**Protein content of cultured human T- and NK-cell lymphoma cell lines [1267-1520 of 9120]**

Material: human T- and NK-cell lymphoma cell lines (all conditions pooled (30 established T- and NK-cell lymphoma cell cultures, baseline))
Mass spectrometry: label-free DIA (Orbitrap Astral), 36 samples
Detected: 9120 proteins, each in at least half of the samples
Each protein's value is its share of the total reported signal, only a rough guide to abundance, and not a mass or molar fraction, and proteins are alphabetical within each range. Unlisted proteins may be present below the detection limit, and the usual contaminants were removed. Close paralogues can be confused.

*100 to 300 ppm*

| Gene name | Accession |
| --- | --- |
| ACOT1 | Q86TX2 |
| ACYP1 | P07311 |
| ADAR | P55265 |
| ADH5 | P11766 |
| ADPRS | Q9NX46 |
| AGFG1 | P52594 |
| AKR7A2 | O43488 |
| AP1M1 | Q9BXS5 |
| AP3S1 | Q92572 |
| ARL6IP4 | Q66PJ3 |
| ATG3 | Q9NT62 |
| ATP6V1A | P38606 |
| ATXN10 | Q9UBB4 |
| BCAP31 | P51572 |
| BLVRB | P30043 |
| BOP1 | Q14137 |
| BSG | P35613 |
| BUD31 | P41223 |
| CAND2 | O75155 |
| CAPN2 | P17655 |
| CAPNS2 | Q96L46 |
| CAT | P04040 |
| CBX5 | P45973 |
| CD2AP | Q9Y5K6 |
| CDC123 | O75794 |
| CHD1L | Q86WJ1 |
| CHD3 | Q12873 |
| CHERP | Q8IWX8 |
| CHLSN | Q9BRJ6 |
| CHMP1A | Q9HD42 |
| CHMP4B | Q9H444 |
| CIAO1 | O76071 |
| CIAO2B | Q9Y3D0 |
| CIP2A | Q8TCG1 |
| CLPB | Q9H078 |
| CNN3 | Q15417 |
| CNNM3 | Q8NE01 |
| CNOT1 | A5YKK6 |
| COASY | Q13057 |
| COPE | O14579 |
| COPG2 | Q9UBF2 |
| COPS6 | Q7L5N1 |
| COPS8 | Q99627 |
| COX4I1 | P13073 |
| COX5A | P20674 |
| CPPED1 | Q9BRF8 |
| CPS1 | P31327 |
| CPSF7 | Q8N684 |
| CSTB | P04080 |
| CTSB | P07858 |
| CTTN | Q14247 |
| DARS2 | Q6PI48 |
| DCTN1 | Q14203 |
| DDX47 | Q9H0S4 |
| DENR | O43583 |
| DFFA | O00273 |
| DHFR | P00374 |
| DHX30 | Q7L2E3 |
| DIAPH1 | O60610 |
| DIS3 | Q9Y2L1 |
| DLAT | P10515 |
| DR1 | Q01658 |
| ECI1 | P42126 |
| EDC3 | Q96F86 |
| EIF2B1 | Q14232 |
| EML2 | O95834 |
| ESYT1 | Q9BSJ8 |
| EXOSC10 | Q01780 |
| EXOSC6 | Q5RKV6 |
| FAF1 | Q9UNN5 |
| FAM120A | Q9NZB2 |
| FAM98B | Q52LJ0 |
| FMNL1 | O95466 |
| FNTA | P49354 |
| GALM | Q96C23 |
| GCLM | P48507 |
| GEMIN5 | Q8TEQ6 |
| GFPT2 | O94808 |
| GGH | Q92820 |
| GRWD1 | Q9BQ67 |
| GSR | P00390 |
| HAT1 | O14929 |
| HBS1L | Q9Y450 |
| HDAC2 | Q92769 |
| HDGFL2 | Q7Z4V5 |
| HGH1 | Q9BTY7 |
| HLA-A | P04439 |
| HMGB3 | O15347 |
| HMGN2 | P05204 |
| HNRNPUL2 | Q1KMD3 |
| HSD17B4 | P51659 |
| IDH1 | O75874 |
| IDI1 | Q13907 |
| IFI35 | P80217 |
| IPO9 | Q96P70 |
| ISG15 | P05161 |
| ITGB4 | P16144 |
| ITPA | Q9BY32 |
| KLC4 | Q9NSK0 |
| KPNA1 | P52294 |
| LRRFIP2 | Q9Y608 |
| LRRK1 | Q38SD2 |
| LSM4 | Q9Y4Z0 |
| LSM6 | P62312 |
| LSM7 | Q9UK45 |
| MACF1 | Q9UPN3 |
| MAGOH | P61326 |
| MATR3 | P43243 |
| MCTS1 | Q9ULC4 |
| MDN1 | Q9NU22 |
| MEPCE | Q7L2J0 |
| MMS19 | Q96T76 |
| MMUT | P22033 |
| MOB4 | Q9Y3A3 |
| MRPL19 | P49406 |
| MRPS22 | P82650 |
| MRPS34 | P82930 |
| MRPS7 | Q9Y2R9 |
| MTREX | P42285 |
| MYBBP1A | Q9BQG0 |
| MYH8 | P13535 |
| NCAPG | Q9BPX3 |
| NCAPH | Q15003 |
| NEK9 | Q8TD19 |
| NELFB | Q8WX92 |
| NFKB2 | Q00653 |
| NIBAN1 | Q9BZQ8 |
| NIFK | Q9BYG3 |
| NIPSNAP1 | Q9BPW8 |
| NLN | Q9BYT8 |
| NOB1 | Q9ULX3 |
| NOP56 | O00567 |
| NPM3 | O75607 |
| NSDHL | Q15738 |
| NUFIP2 | Q7Z417 |
| NUP205 | Q92621 |
| NUP214 | P35658 |
| NUP37 | Q8NFH4 |
| NUP50 | Q9UKX7 |
| NUP54 | Q7Z3B4 |
| NUP98 | P52948 |
| NXF1 | Q9UBU9 |
| OGT | O15294 |
| PAFAH1B1 | P43034 |
| PAPOLA | P51003 |
| PCK2 | Q16822 |
| PHAX | Q9H814 |
| PHF5A | Q7RTV0 |
| PHYHIP | Q92561 |
| PICALM | Q13492 |
| PIN4 | Q9Y237 |
| PLIN3 | O60664 |
| PLP2 | Q04941 |
| PNN | Q9H307 |
| PNPO | Q9NVS9 |
| POLD1 | P28340 |
| POLR1C | O15160 |
| POLR2E | P19388 |
| PPIG | Q13427 |
| PPM1A | P35813 |
| PPME1 | Q9Y570 |
| PPP1R14B | Q96C90 |
| PPP1R18 | Q6NYC8 |
| PPP1R2 | P41236 |
| PPP4R2 | Q9NY27 |
| PPP4R3B | Q5MIZ7 |
| PPP6R3 | Q5H9R7 |
| PPT1 | P50897 |
| PRMT3 | O60678 |
| PRPF31 | Q8WWY3 |
| PRPF4 | O43172 |
| PRRC1 | Q96M27 |
| PSMF1 | Q92530 |
| PSPC1 | Q8WXF1 |
| PSPH | P78330 |
| PTPN11 | Q06124 |
| PTRHD1 | Q6GMV3 |
| PWP1 | Q13610 |
| PYCR2 | Q96C36 |
| PYGM | P11217 |
| PYM1 | Q9BRP8 |
| RAB21 | Q9UL25 |
| RAB5C | P51148 |
| RABGGTB | P53611 |
| RAE1 | P78406 |
| RALY | Q9UKM9 |
| RAVER1 | Q8IY67 |
| RBM14 | Q96PK6 |
| RBM4B | Q9BQ04 |
| RBM6 | P78332 |
| RCN2 | Q14257 |
| RDH11 | Q8TC12 |
| RNMT | O43148 |
| RPE | Q96AT9 |
| RPIA | P49247 |
| RPS6KA3 | P51812 |
| RRP12 | Q5JTH9 |
| RRP1B | Q14684 |
| RTF1 | Q92541 |
| RTN3 | O95197 |
| SDF2L1 | Q9HCN8 |
| SEC23IP | Q9Y6Y8 |
| SEC61A1 | P61619 |
| SERPINB9 | P50453 |
| SHMT1 | P34896 |
| SIN3A | Q96ST3 |
| SLC25A5 | P05141 |
| SMAP | O00193 |
| SMARCA5 | O60264 |
| SMU1 | Q2TAY7 |
| SNRNP40 | Q96DI7 |
| SON | P18583 |
| SPC24 | Q8NBT2 |
| SQSTM1 | Q13501 |
| SRA1 | Q9HD15 |
| SRPRB | Q9Y5M8 |
| SRSF5 | Q13243 |
| SRSF9 | Q13242 |
| STAT3 | P40763 |
| STXBP3 | O00186 |
| SYMPK | Q92797 |
| TARS2 | Q9BW92 |
| TARS3 | A2RTX5 |
| TBCD | Q9BTW9 |
| TCEA2 | Q15560 |
| TERF2IP | Q9NYB0 |
| THG1L | Q9NWX6 |
| THOC3 | Q96J01 |
| TIAL1 | Q01085 |
| TK1 | P04183 |
| TMA7 | Q9Y2S6 |
| TMCC3 | Q9ULS5 |
| TMOD3 | Q9NYL9 |
| TRIP12 | Q14669 |
| TRMT112 | Q9UI30 |
| TSNAX | Q99598 |
| TSPAN15 | O95858 |
| TTC1 | Q99614 |
| TTC4 | O95801 |
| TXN2 | Q99757 |
| TXNDC9 | O14530 |
| UBLCP1 | Q8WVY7 |
| UBQLN1 | Q9UMX0 |
| UBR7 | Q8N806 |
| USP15 | Q9Y4E8 |
| USP39 | Q53GS9 |
| VAPA | Q9P0L0 |
| VASP | P50552 |
| VRK1 | Q99986 |
| WASF2 | Q9Y6W5 |
| WDFY3 | Q8IZQ1 |
| WDR12 | Q9GZL7 |
| XPNPEP1 | Q9NQW7 |
| XPOT | O43592 |